== Mus musculus Brsk2, Serine/threonine-protein kinase BRSK2 ==

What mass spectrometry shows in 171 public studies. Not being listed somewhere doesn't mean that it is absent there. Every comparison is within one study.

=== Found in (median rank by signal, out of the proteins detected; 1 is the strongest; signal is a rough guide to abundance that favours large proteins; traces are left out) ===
midbrain: rank 640 of 5100 (1 study)
thalamus: rank 1300 of 8800 (1 study)
prefrontal cortex: rank 1600 of 5600 (4 studies, 1000 to 2100)
frontal cortex: rank 1600 of 5400 (2 studies, 1100 to 2000)
olfactory bulb: rank 1500 of 5200 (2 studies, 1500 to 1600)
nucleus accumbens: rank 1600 of 5400 (1 study)
striatum: rank 1600 of 5700 (7 studies, 650 to 2300)
brain: rank 1600 of 5400 (37 studies, middle half 1300 to 2000)
hypothalamus: rank 1800 of 6200 (6 studies, 1000 to 2700)
cerebral cortex: rank 1700 of 5000 (13 studies, middle half 1400 to 1900)
corpus callosum: rank 1700 of 5100 (2 studies, 960 to 2500)
cortical GFP-negative cells: rank 1700 of 4700 (1 study)
hippocampus: rank 1700 of 4400 (36 studies, middle half 1300 to 2200)
hippocampal neurons: rank 2200 of 7300 (2 studies, 1900 to 2500)
dentate gyrus: rank 1800 of 4700 (1 study)
dorsal root ganglion: rank 2400 of 7900 (3 studies, 1900 to 3200)
neural retina: rank 2100 of 6200 (2 studies, 1900 to 2300)
cortical neurons (Mus musculus with West Nile virus): rank 1900 of 4800 (1 study)
cerebellum: rank 1800 of 4500 (10 studies, middle half 1400 to 2100)
Purkinje cells: rank 1500 of 2600 (1 study)
cortex: rank 1900 of 4200 (3 studies, 940 to 3200)
brainstem: rank 2100 of 5000 (2 studies)
primary neurons: rank 2800 of 9200 (1 study)
sciatic nerve: rank 2500 of 6700 (4 studies, 1900 to 2800)
forebrain excitatory neurons: rank 2100 of 4700 (1 study)
ventral tegmental area: rank 1900 of 3200 (1 study)
spinal cord: rank 1900 of 3300 (4 studies, 990 to 2200)
oocytes: rank 2000 of 3700 (1 study)
embryonic cerebral cortex: rank 2700 of 6200 (2 studies, 2300 to 3000)
hippocampal CA pyramidal cell layer: rank 2100 of 3800 (1 study)
cortical neurons: rank 2700 of 5800 (6 studies, 1900 to 4000)
mixed forebrain culture: rank 2100 of 3300 (1 study)
retina: rank 2500 of 4800 (7 studies, 1000 to 3300)
dentate gyrus granule cell layer: rank 2400 of 3700 (1 study)
cortico-hippocampal neurons: rank 2700 of 4000 (1 study)
cultured hippocampal neurons: rank 2800 of 4400 (1 study)
neuroblastoma tumor: rank 3900 of 8200 (2 studies, 3500 to 4400)
spermatocytes: rank 3600 of 7000 (1 study)
forebrain: rank 3800 of 7600 (1 study)
embryonic stem cells: rank 3300 of 5600 (2 studies, 3000 to 3600)
pancreatic islets: rank 4100 of 8500 (2 studies, 2900 to 5200)
mini-oocytes: rank 4200 of 6000 (1 study)
spermatogonia: rank 4900 of 7300 (1 study)
embryo head: rank 5000 of 7400 (1 study)
testis: rank 5800 of 8600 (1 study)

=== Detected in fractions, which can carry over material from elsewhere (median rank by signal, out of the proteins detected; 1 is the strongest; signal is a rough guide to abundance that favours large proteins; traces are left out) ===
cerebral cortex, synaptoneurosomes: rank 1200 of 8600 (1 study)
brain, synaptoneurosomes: rank 880 of 4300 (1 study)
hippocampus, cytosol: rank 1300 of 7800 (1 study)
cerebral cortex, synaptosomes: rank 1400 of 8100 (1 study)
cerebral cortex, cytosol: rank 1400 of 8200 (1 study)
brain and spinal cord, myelin: rank 1100 of 4400 (1 study)
hippocampus, synaptosomes: rank 1700 of 8100 (1 study)
striatum, synaptosomes: rank 1900 of 7800 (1 study)

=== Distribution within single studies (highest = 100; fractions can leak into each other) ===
brain 100, liver 16, kidney 12
brain 100, liver 37, kidney 29
dorsal spinal cord 100, sciatic nerve 70, dorsal root ganglion 68

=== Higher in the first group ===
4 weeks vs 1 week of age — brain of C57BL/6J mice — 1.8× (n=9)
24 h of epiblast-like cell induction vs untreated — mouse embryonic stem cells (E14TG2a) differentiated towards epiblast-like cells — 1.9× (n=4)
48 h of epiblast-like cell induction vs untreated — mouse embryonic stem cells (E14TG2a) differentiated towards epiblast-like cells — 2.1× (n=4)
72 h of epiblast-like cell induction vs untreated — mouse embryonic stem cells (E14TG2a) differentiated towards epiblast-like cells — 1.9× (n=4)
E15.5 vs E14 — neocortex lysate of CD-1 mice — 1.6× (n=3)
AdipoR1 knockout vs wild type — neural retina of mice — quantified only in AdipoR1 KO retina (n=6)

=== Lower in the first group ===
Myc knockout vs control — splenic follicular B cells from mice, sorted and activated in culture with anti-IgM and IL-4 for 24 h — quantified only in Control (n=3)
cerulein-induced acute pancreatitis vs sham — pancreas of mice — 1.5× (n=6)
zygotene vs leptotene spermatocytes — sorted male germ cells from mouse testis — 3.3× (n=3)

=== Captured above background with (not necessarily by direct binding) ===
Nb381-DBF (GRID2-targeted) vs MBF-COOH photosensitizer — biotin-labeled proteins enriched from mouse cerebellum after in vivo photo-proximity labeling with labeling reagent 2 — 2.8× (n=2)
Anxa1-Cre APEX2 pull-down vs Cre-negative control, Lrrk2 G2019S vehicle — streptavidin pull-downs of APEX2-biotinylated proteins from the substantia nigra pars compacta of adult mice with Anxa1-Cre-targeted dopamine neurons — 4.8× (n=3)

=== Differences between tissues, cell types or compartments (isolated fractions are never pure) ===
isolated brain endothelial cells vs full brain tissue — Mus musculus — 14× lower (n=4)
cerebellum vs hippocampus, males — Mus musculus synaptic membranes — 1.6× higher (n=4)
dorsal spinal cord vs dorsal root ganglia — Mus musculus — 1.5× higher (n=6)
kidney vs brain — Mus musculus — 8.5× lower (n=2)
kidney vs brain — Mus musculus — 3.5× lower (n=2)
liver vs brain — Mus musculus — 6.3× lower (n=2)
liver vs brain — Mus musculus — 2.7× lower (n=2)
nucleus vs whole cell input — mouse neural stem cells — 1.9× lower (n=4)

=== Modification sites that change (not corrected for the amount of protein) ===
S383 phosphorylation (Q69Z98): P301S (PS19) tauopathy model vs wild type — brain (anterior left hemisphere) of mice — 2.3× higher (n=4)
S440 phosphorylation (Q69Z98): high KCl (56 mM, 5 min) vs low KCl (5.6 mM, 5 min) — cultured hippocampal neurons from mouse embryos (DIV21) — 1.9× lower (n=4)
S691 phosphorylation (Q69Z98): high KCl (56 mM, 5 min) vs low KCl (5.6 mM, 5 min) — cultured hippocampal neurons from mouse embryos (DIV21) — 1.6× lower (n=4)
T432 and/or S436 phosphorylation (Q69Z98): chronic insulin vs untreated, both insulin-stimulated — mouse 3T3-L1 adipocytes differentiated in culture — 1.8× lower (n=4)